PLEOSDRAFT_157270, SH3 domain-containing protein, Pleurotus ostreatus

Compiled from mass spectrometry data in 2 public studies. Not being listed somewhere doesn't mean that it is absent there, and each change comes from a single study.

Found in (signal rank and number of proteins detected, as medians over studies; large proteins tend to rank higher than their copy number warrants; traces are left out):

cultured cells	rank 2000 of 3500 (2 studies, 2000 to 2100)

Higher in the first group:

xylose only vs glucose only as carbon source, in Pleurotus ostreatus mycelium grown in submerged culture: 1.9x (n=2)
70% glucose/30% xylose vs glucose only as carbon source, in Pleurotus ostreatus mycelium grown in submerged culture: 1.6x (n=2)
30% glucose/70% xylose vs glucose only as carbon source, in Pleurotus ostreatus mycelium grown in submerged culture: 1.7x (n=2)